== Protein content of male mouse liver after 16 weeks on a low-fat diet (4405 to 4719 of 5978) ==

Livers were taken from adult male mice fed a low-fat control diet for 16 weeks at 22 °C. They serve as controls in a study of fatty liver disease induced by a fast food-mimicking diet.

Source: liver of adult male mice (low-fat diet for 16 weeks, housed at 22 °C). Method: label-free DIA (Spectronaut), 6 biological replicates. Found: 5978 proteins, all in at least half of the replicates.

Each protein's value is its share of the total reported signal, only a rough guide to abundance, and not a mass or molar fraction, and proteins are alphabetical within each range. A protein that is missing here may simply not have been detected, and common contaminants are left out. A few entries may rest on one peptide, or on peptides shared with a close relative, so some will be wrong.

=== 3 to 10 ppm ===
AP2-associated protein kinase 1 (Aak1) [Q3UHJ0]; Protein AATF (Aatf) [Q9JKX4]; ATP-binding cassette sub-family C member 9 (Abcc9) [P70170]; ABI gene family member 3 (Abi3) [Q8BYZ1]; Acyl-coenzyme A thioesterase 9, mitochondrial (Acot9) [Q9R0X4]; Fatty acid CoA ligase Acsl3 (Acsl3) [Q9CZW4]; Arf-GAP domain and FG repeat-containing protein 1 (Agfg1) [Q8K2K6]; 1-acyl-sn-glycerol-3-phosphate acyltransferase epsilon (Agpat5) [Q9D1E8]; A-kinase anchor protein 8 (Akap8) [Q9DBR0]; Protein angel homolog 2 (Angel2) [Q8K1C0]; Angiopoietin-related protein 3 (Angptl3) [Q9R182]; Amyloid-beta A4 precursor protein-binding family A member 3 (Apba3) [O88888]; Rho GTPase-activating protein 35 (Arhgap35) [Q91YM2]; Rho guanine nucleotide exchange factor 7 (Arhgef7) [Q9ES28].
E3 ubiquitin-protein ligase ARIH2 (Arih2) [Q9Z1K6]; ADP-ribosylation factor-like protein 2 (Arl2) [Q9D0J4]; ADP-ribosylation factor-like protein 5A (Arl5a) [Q80ZU0]; Beta-arrestin-2 (Arrb2) [Q91YI4]; Activating signal cointegrator 1 complex subunit 2 (Ascc2) [Q91WR3]; Autophagy protein 5 (Atg5) [Q99J83]; V-type proton ATPase subunit D (Atp6v1d) [P57746]; Probable phospholipid-transporting ATPase IIB (Atp9b) [P98195]; BAG family molecular chaperone regulator 1 (Bag1) [Q60739]; Brain acid soluble protein 1 (Basp1) [Q91XV3]; BET1-like protein (Bet1l) [O35153]; BCL2/adenovirus E1B 19 kDa protein-interacting protein 3-like (Bnip3l) [Q9Z2F7]; Lys-63-specific deubiquitinase BRCC36-like (Brcc3dc) [Q7M757]; Bromodomain-containing protein 4 (Brd4) [Q9ESU6].
Bystin (Bysl) [O54825]; Caspase-9 (Casp9) [Q8C3Q9]; Coiled-coil and C2 domain-containing protein 1A (Cc2d1a) [Q8K1A6]; Coiled-coil domain-containing protein 167 (Ccdc167) [Q9D162]; CMRF35-like molecule 9 (Cd300lg) [Q1ERP8]; Cyclin-dependent kinase 4 (Cdk4) [P30285]; Cyclin-dependent kinase 5 (Cdk5) [P49615]; CDKN2A-interacting protein (Cdkn2aip) [Q8BI72]; CCAAT/enhancer-binding protein alpha (Cebpa) [P53566]; Cell surface hyaluronidase (Cemip2) [Q5FWI3]; Cingulin-like protein 1 (Cgnl1) [Q6AW69]; MICOS complex subunit Mic25 (Chchd6) [Q91VN4]; Chromodomain-helicase-DNA-binding protein 2 (Chd2) [E9PZM4]; Rab proteins geranylgeranyltransferase component A 1 (Chm) [Q9QXG2].
Cytosolic iron-sulfur assembly component 2B (Ciao2b) [Q9D187]; Cap-specific mRNA (nucleoside-2'-O-)-methyltransferase 1 (Cmtr1) [Q9DBC3]; CCR4-NOT transcription complex subunit 1 (Cnot1) [Q6ZQ08]; CCR4-NOT transcription complex subunit 9 (Cnot9) [Q9JKY0]; Protein canopy homolog 4 (Cnpy4) [Q8BQ47]; Conserved oligomeric Golgi complex subunit 6 (Cog6) [Q8R3I3]; Coronin-2B (Coro2b) [Q8BH44]; Cleavage and polyadenylation specificity factor subunit 2 (Cpsf2) [O35218]; Macrophage colony-stimulating factor 1 receptor (Csf1r) [P09581]; Cystatin-C (Cst3) [P21460]; CTP synthase 2 (Ctps2) [P70303]; RNA polymerase-associated protein CTR9 homolog (Ctr9) [Q62018]; Spliceosome-associated protein CWC27 homolog (Cwc27) [Q3TKY6]; CWF19-like protein 1 (Cwf19l1) [Q8CI33].
Neuferricin (Cyb5d2) [Q5SSH8]; Cytochrome b-245 light chain (Cyba) [Q61462]; Cytochrome P450 2U1 (Cyp2u1) [Q9CX98]; Leydig cell tumor 10 kDa protein homolog (D8Ertd738e) [Q8R1F0]; Aspartate--tRNA ligase, mitochondrial (Dars2) [Q8BIP0]; Lariat debranching enzyme (Dbr1) [Q923B1]; DDB1- and CUL4-associated factor 7 (Dcaf7) [P61963]; dCTP pyrophosphatase 1 (Dctpp1) [Q9QY93]; DENN domain-containing protein 4C (Dennd4c) [A6H8H2]; Disks large homolog 3 (Dlg3) [P70175]; Dematin (Dmtn) [Q9WV69]; Dynein axonemal assembly factor 5 (Dnaaf5) [B9EJR8]; Dynein axonemal heavy chain 2 (Dnah2) [P0C6F1]; DnaJ homolog subfamily A member 4 (Dnaja4) [Q9JMC3].
DnaJ homolog subfamily C member 2 (Dnajc2) [P54103]; DnaJ homolog subfamily C member 22 (Dnajc22) [Q8CHS2]; Dedicator of cytokinesis protein 1 (Dock1) [Q8BUR4]; Zinc finger protein ubi-d4 (Dpf2) [Q61103]; Dual specificity phosphatase 28 (Dusp28) [Q8BTR5]; Endonuclease/exonuclease/phosphatase family domain-containing protein 1 (Eepd1) [Q3TGW2]; Neutrophil elastase (Elane) [Q3UP87]; Elongin-A (Eloa) [Q8CB77]; Ribosomal RNA small subunit methyltransferase NEP1 (Emg1) [O35130]; Echinoderm microtubule-associated protein-like 3 (Eml3) [Q8VC03]; Erbin (Erbin) [Q80TH2]; Ethanolamine kinase 1 (Etnk1) [Q9D4V0]; Transcription factor ETV6 (Etv6) [P97360]; Ecotropic viral integration site 5 protein (Evi5) [P97366].
Exocyst complex component 4 (Exoc4) [O35382]; Exocyst complex component 8 (Exoc8) [Q6PGF7]; Exosome complex component CSL4 (Exosc1) [Q9DAA6]; Coagulation factor XI (F11) [Q91Y47]; Fatty acid-binding protein, brain (Fabp7) [P51880]; Protein FAM3A (Fam3a) [Q9D8T0]; FHF complex subunit HOOK-interacting protein 1B (Fhip1b) [Q3U2I3]; FAD-dependent oxidoreductase domain-containing protein 1 (Foxred1) [Q3TQB2]; Alpha-ketoglutarate-dependent dioxygenase FTO (Fto) [Q8BGW1]; Tissue alpha-L-fucosidase (Fuca1) [Q99LJ1]; GA-binding protein alpha chain (Gabpa) [Q00422]; Polypeptide N-acetylgalactosaminyltransferase 1 (Galnt1) [O08912]; Transcriptional repressor p66 alpha (Gatad2a) [Q8CHY6]; Guanylate-binding protein 1 (Gbp1) [Q01514].
Ganglioside-induced differentiation-associated protein 2 (Gdap2) [Q9DBL2]; ADP-ribosylation factor-binding protein GGA2 (Gga2) [Q6P5E6]; Golgin subfamily A member 4 (Golga4) [Q91VW5]; G patch domain-containing protein 11 (Gpatch11) [Q3UFS4]; GRIP1-associated protein 1 (Gripap1) [Q8VD04]; Beta-adrenergic receptor kinase 1 (Grk2) [Q99MK8]; Glycogen synthase kinase-3 alpha (Gsk3a) [Q2NL51]; Guanylate cyclase soluble subunit alpha-1 (Gucy1a1) [Q9ERL9]; H-2 class II histocompatibility antigen, A-B alpha chain (H2-Aa) [P14434]; H-2 class II histocompatibility antigen, A beta chain (H2-Ab1) [P14483]; Histone H2B type 3-B (H2bc26/H2bu2) [Q8CGP0]; Adenosine 5'-monophosphoramidase HINT3 (Hint3) [Q9CPS6]; Huntingtin-interacting protein 1 (Hip1) [Q8VD75]; Biotin--protein ligase (Hlcs) [Q920N2].
Hepatocyte nuclear factor 1-alpha (Hnf1a) [P22361]; Antiviral innate immune response effector IFIT1 (Ifit1) [Q64282]; Interferon-induced protein with tetratricopeptide repeats 3 (Ifit3) [Q64345]; Insulin-like growth factor 2 mRNA-binding protein 2 (Igf2bp2) [Q5SF07]; Insulin-like growth factor 2 mRNA-binding protein 3 (Igf2bp3) [Q9CPN8]; Interleukin-6 receptor subunit beta (Il6st) [Q00560]; Integrator complex subunit 7 (Ints7) [Q7TQK1]; Integrin alpha-IIb (Itga2b) [Q9QUM0]; Integrin alpha-3 (Itga3) [Q62470]; Inositol 1,4,5-trisphosphate-gated calcium channel ITPR1 (Itpr1) [P11881]; Intersectin-2 (Itsn2) [Q9Z0R6]; Kinesin-like protein KIF2A (Kif2a) [P28740]; DNA/RNA-binding protein KIN17 (Kin) [Q8K339]; Kelch domain-containing protein 7A (Klhdc7a) [A2APT9].
La-related protein 7 (Larp7) [Q05CL8]; Lipopolysaccharide-binding protein (Lbp) [Q61805]; LEM domain-containing protein 2 (Lemd2) [Q6DVA0]; LIM domain-containing protein 1 (Limd1) [Q9QXD8]; G-protein coupled receptor-associated protein LMBRD2 (Lmbrd2) [Q8C561]; Leucine-rich repeat and calponin homology domain-containing protein 1 (Lrch1) [P62046]; Volume-regulated anion channel subunit LRRC8D (Lrrc8d) [Q8BGR2]; Lymphocyte-specific protein 1 (Lsp1) [P19973]; E3 ubiquitin-protein ligase listerin (Ltn1) [Q6A009]; Complex III assembly factor LYRM7 (Lyrm7) [Q9DA03]; Protein MAK16 homolog (Mak16) [Q8BGS0]; Mitogen-activated protein kinase kinase kinase 20 (Map3k20) [Q9ESL4]; Muscleblind-like protein 2 (Mbnl2) [Q8C181]; Hepatocyte growth factor receptor (Met) [P16056].
RNA N(6)-adenosine-methyltransferase METTL16 (Mettl16) [Q9CQG2]; Protein-L-histidine N-pros-methyltransferase (Mettl9) [Q9EPL4]; Microfibril-associated glycoprotein 4 (Mfap4) [Q9D1H9]; Glutathione S-transferase 3, mitochondrial (Mgst3) [Q9CPU4]; Calcium uptake protein 1, mitochondrial (Micu1) [Q8VCX5]; Target of rapamycin complex subunit LST8 (Mlst8) [Q9DCJ1]; Methionine synthase (Mtr) [A6H5Y3]; Peptide chain release factor 1, mitochondrial (Mtrf1) [Q8K126]; Mitochondrial ubiquitin ligase activator of NFKB 1 (Mul1) [Q8VCM5]; Multivesicular body subunit 12A (Mvb12a) [Q78HU3]; Unconventional myosin-Id (Myo1d) [Q5SYD0]; Alpha/beta-tubulin-N-acetyltransferase 9 (Nat9) [Q3UG98]; Neutrophil cytosol factor 2 (Ncf2) [O70145]; Protein NDRG1 (Ndrg1) [Q62433].
Adaptin ear-binding coat-associated protein 2 (Necap2) [Q9D1J1]; Nectin-1 (Nectin1) [Q9JKF6]; NF-kappa-B inhibitor beta (Nfkbib) [Q60778]; NHS-like protein 3 (Nhsl3) [A2A7S8]; 60S ribosomal export protein NMD3 (Nmd3) [Q99L48]; Nostrin (Nostrin) [Q6WKZ7]; Glucocorticoid receptor (Nr3c1) [P06537]; Nucleoside diphosphate-linked moiety X motif 6 (Nudt6) [Q8CH40]; FMR1-interacting protein NUFIP2 (Nufip2) [Q5F2E7]; Nuclear pore complex protein Nup214 (Nup214) [Q80U93]; Nucleoporin Nup43 (Nup43) [P59235]; Nuclear pore complex protein Nup50 (Nup50) [Q9JIH2]; Nuclear pore complex protein Nup54 (Nup54) [Q8BTS4]; UDP-N-acetylglucosamine--peptide N-acetylglucosaminyltransferase 110 kDa subunit (Ogt) [Q8CGY8].
Metalloendopeptidase OMA1, mitochondrial (Oma1) [Q9D8H7]; Optineurin (Optn) [Q8K3K8]; Origin recognition complex subunit 5 (Orc5) [Q9WUV0]; ORM1-like protein 3 (Ormdl3) [Q9CPZ6]; Succinyl-CoA:3-ketoacid coenzyme A transferase 1, mitochondrial (Oxct1) [Q9D0K2]; p21-activated protein kinase-interacting protein 1 (Pak1ip1) [Q9DCE5]; Paladin (Pald1) [P70261]; PRKC apoptosis WT1 regulator protein (Pawr) [Q925B0]; Proliferating cell nuclear antigen (Pcna) [P17918]; Protein RRP5 homolog (Pdcd11) [Q6NS46]; PDZ and LIM domain protein 3 (Pdlim3) [O70209]; Sister chromatid cohesion protein PDS5 homolog B (Pds5b) [Q4VA53]; Pescadillo homolog (Pes1) [Q9EQ61]; ATP-dependent 6-phosphofructokinase, platelet type (Pfkp) [Q9WUA3].
Profilin-2 (Pfn2) [Q9JJV2]; Glucose 1,6-bisphosphate synthase (Pgm2l1) [Q8CAA7]; Phosphoinositide 3-kinase regulatory subunit 4 (Pik3r4) [Q8VD65]; Phosphatidylinositol 5-phosphate 4-kinase type-2 beta (Pip4k2b) [Q80XI4]; Serine/threonine-protein kinase N1 (Pkn1) [P70268]; 1-phosphatidylinositol 4,5-bisphosphate phosphodiesterase beta-3 (Plcb3) [P51432]; Pleckstrin (Plek) [Q9JHK5]; GDP-fucose protein O-fucosyltransferase 1 (Pofut1) [Q91ZW2]; DNA-directed RNA polymerase I subunit RPA1 (Polr1a) [O35134]; DNA-directed RNA polymerases I and III subunit RPAC1 (Polr1c) [P52432]; DNA-directed RNA polymerase II subunit RPB2 (Polr2b) [Q8CFI7]; Proteasome maturation protein (Pomp) [Q9CQT5]; Liprin-beta-1 (Ppfibp1) [Q8C8U0]; Peptidyl-prolyl cis-trans isomerase E (Ppie) [Q9QZH3].
Peptidyl-prolyl cis-trans isomerase G (Ppig) [A2AR02]; Protein phosphatase 1 regulatory subunit 12C (Ppp1r12c) [Q3UMT1]; Phostensin (Ppp1r18) [Q8BQ30]; Protein phosphatase 1 regulatory subunit 3B (Ppp1r3b) [Q8C767]; Serine/threonine-protein phosphatase 4 regulatory subunit 3A (Ppp4r3a) [Q6P2K6]; Peptidylprolyl isomerase domain and WD repeat-containing protein 1 (Ppwd1) [Q8CEC6]; Serine/threonine-protein kinase D3 (Prkd3) [Q8K1Y2]; PRKR-interacting protein 1 (Prkrip1) [Q9CWV6]; Pre-mRNA-splicing factor 38A (Prpf38a) [Q4FK66]; Pre-mRNA-processing factor 39 (Prpf39) [Q8K2Z2]; Pentatricopeptide repeat-containing protein 2, mitochondrial (Ptcd2) [Q8R3K3]; Receptor-type tyrosine-protein phosphatase alpha (Ptpra) [P18052]; Pumilio homolog 1 (Pum1) [Q80U78]; PX domain-containing protein 1 (Pxdc1) [Q8JZU6].
Uncharacterized protein C11orf98 homolog (Q9D937); Ras-related protein Rab-13 (Rab13) [Q9DD03]; Ras-related protein Rab-33B (Rab33b) [O35963]; Rab-3A-interacting protein (Rab3ip) [Q68EF0]; GEL complex subunit OPTI (Rab5if) [Q9CQT9]; Rab GTPase-activating protein 1 (Rabgap1) [A2AWA9]; Ras-interacting protein 1 (Rasip1) [Q3U0S6]; RNA-binding protein 27 (Rbm27) [Q5SFM8]; RCC1-like G exchanging factor-like protein (Rcc1l) [Q9CYF5]; Reticulocalbin-3 (Rcn3) [Q8BH97]; N-acylglucosamine 2-epimerase (Renbp) [P82343]; Replication factor C subunit 2 (Rfc2) [Q9WUK4]; E3 ubiquitin-protein ligase RMND5A (Rmnd5a) [Q80YQ8]; Rho-associated protein kinase 2 (Rock2) [P70336].
Replication protein A 70 kDa DNA-binding subunit (Rpa1) [Q8VEE4]; Large ribosomal subunit protein uL30-like 1 (Rpl7l1) [Q9D8M4]; Ribonuclease P protein subunit p30 (Rpp30) [O88796]; Ras-related GTP-binding protein C (Rragc) [Q99K70]; RNA 3'-terminal phosphate cyclase (RtcA) [Q9D7H3]; RWD domain-containing protein 1 (Rwdd1) [Q9CQK7]; U4/U6.U5 tri-snRNP-associated protein 1 (Sart1) [Q9Z315]; Myotubularin-related protein 5 (Sbf1) [Q6ZPE2]; N-terminal kinase-like protein (Scyl1) [Q9EQC5]; Syntenin-1 (Sdcbp) [O08992]; Succinate dehydrogenase assembly factor 2, mitochondrial (Sdhaf2) [Q8C6I2]; Selenoprotein H (Selenoh) [Q3UQA7]; Glia-derived nexin (Serpine2) [Q07235]; SH3 and PX domain-containing protein 2A (Sh3pxd2a) [O89032].
SHC-transforming protein 1 (Shc1) [P98083]; Leucine-rich repeat protein SHOC-2 (Shoc2) [O88520]; SLAIN motif-containing protein 2 (Slain2) [Q8CI08]; Mitochondrial adenyl nucleotide antiporter SLC25A24 (Slc25a24) [Q8BMD8]; Solute carrier family 25 member 44 (Slc25a44) [Q8BGF9]; Mitochondrial nicotinamide adenine dinucleotide transporter SLC25A51 (Slc25a51) [Q5HZI9]; Solute carrier family 38 member 10 (Slc38a10) [Q5I012]; Mothers against decapentaplegic homolog 1 (Smad1) [P70340]; SWI/SNF-related matrix-associated actin-dependent regulator of chromatin subfamily A member 2 (Smarca2) [Q6DIC0]; Sorting nexin-7 (Snx7) [Q9CY18]; Spectrin beta chain, erythrocytic (Sptb) [P15508]; Splicing regulatory glutamine/lysine-rich protein 1 (Srek1) [Q8BZX4]; Beta-galactoside alpha-2,6-sialyltransferase 1 (St6gal1) [Q64685]; Cohesin subunit SA-2 (Stag2) [O35638].
Signal transducing adapter molecule 2 (Stam2) [O88811]; STAM-binding protein (Stambp) [Q9CQ26]; StAR-related lipid transfer protein 4 (Stard4) [Q99JV5]; Serine/threonine-protein kinase 38-like (Stk38l) [Q7TSE6]; Inactive C-alpha-formylglycine-generating enzyme 2 (Sumf2) [Q8BPG6]; SUN domain-containing protein 2 (Sun2) [Q8BJS4]; Supervillin (Svil) [Q8K4L3]; DNA repair protein SWI5 homolog (Swi5) [Q8K3D3]; Transforming acidic coiled-coil-containing protein 1 (Tacc1) [Q6Y685]; TBC domain-containing protein kinase-like protein (Tbck) [Q8BM85]; Thromboxane-A synthase (Tbxas1) [P36423]; Transcobalamin-2 (Tcn2) [O88968]; Tudor domain-containing protein 7 (Tdrd7) [Q8K1H1]; Tuftelin-interacting protein 11 (Tfip11) [Q9ERA6].
Threonine synthase-like 1 (Thnsl1) [Q8BH55]; THO complex subunit 5 homolog (Thoc5) [Q8BKT7]; TRAF-interacting protein with FHA domain-containing protein A (Tifa) [Q793I8]; Fructose-2,6-bisphosphatase TIGAR (Tigar) [Q8BZA9]; Transmembrane emp24 domain-containing protein 3 (Tmed3) [Q78IS1]; Transmembrane protein 263 (Tmem263) [Q9DAM7]; Transmembrane protein 59 (Tmem59) [Q9QY73]; Transmembrane protease serine 6 (Tmprss6) [Q9DBI0]; TOM1-like protein 2 (Tom1l2) [Q5SRX1]; DNA topoisomerase 3-beta-1 (Top3b) [Q9Z321]; Torsin-2A (Tor2a) [Q8R1J9]; EKC/KEOPS complex subunit Tp53rkb (Tp53rkb) [Q99PW4]; Two pore calcium channel protein 1 (Tpcn1) [Q9EQJ0]; Tumor protein p63-regulated gene 1-like protein (Tprg1l) [Q9DBS2].
TP53-regulated inhibitor of apoptosis 1 (Triap1) [Q9D8Z2]; Transcription intermediary factor 1-alpha (Trim24) [Q64127]; tRNA (guanine(27)-N(2))-dimethyltransferase (Trmt1l) [A2RSY6]; Tumor protein p53-inducible protein 11 (Trp53i11) [Q4QQM4]; TSC22 domain family protein 1 (Tsc22d1) [P62500]; Tetratricopeptide repeat protein 7A (Ttc7a) [Q8BGB2]; Tubulin beta-1 chain (Tubb1) [A2AQ07]; Terminal uridylyltransferase 7 (Tut7) [Q5BLK4]; Thioredoxin reductase 3 (Txnrd3) [Q99MD6]; E3 ubiquitin-protein ligase UBR3 (Ubr3) [Q5U430]; E3 ubiquitin-protein ligase UBR4 (Ubr4) [A2AN08]; Ubiquitin-conjugating enzyme E2 variant 3 (Uevld) [Q3U1V6]; Protein unc-119 homolog B (Unc119b) [Q8C4B4]; Uridine phosphorylase 1 (Upp1) [P52624].
Ubiquinol-cytochrome c reductase complex assembly factor 2 (Uqcc2) [Q9CQY6]; Ubiquitin carboxyl-terminal hydrolase 19 (Usp19) [Q3UJD6]; Something about silencing protein 10 (Utp3) [Q9JI13]; Guanine nucleotide exchange factor VAV2 (Vav2) [Q60992]; Vacuolar ATPase assembly protein VMA22 (Vma22) [Q8VE99]; Vacuolar protein sorting-associated protein 53 homolog (Vps53) [Q8CCB4]; von Willebrand factor (Vwf) [Q8CIZ8]; WW domain-binding protein 11 (Wbp11) [Q923D5]; WD repeat-containing protein 48 (Wdr48) [Q8BH57]; WD repeat-containing protein 81 (Wdr81) [Q5ND34]; Exportin-4 (Xpo4) [Q9ESJ0]; Transcriptional repressor protein YY1 (Yy1) [Q00899]; Zinc finger CCCH domain-containing protein 11A (Zc3h11a) [Q6NZF1]; Zinc finger CCCH domain-containing protein 14 (Zc3h14) [Q8BJ05].
Zinc finger CCCH domain-containing protein 4 (Zc3h4) [Q6ZPZ3]; Zinc fingers and homeoboxes protein 2 (Zhx2) [Q8C0C0]; Zinc fingers and homeoboxes protein 3 (Zhx3) [Q8C0Q2]; Zinc finger protein 106 (Znf106) [O88466]; NFX1-type zinc finger-containing protein 1 (Znfx1) [Q8R151]; Zinc-regulated GTPase metalloprotein activator 1 (Zng1) [Q8VEH6]; Protein ZNRD2 (Znrd2) [P56873].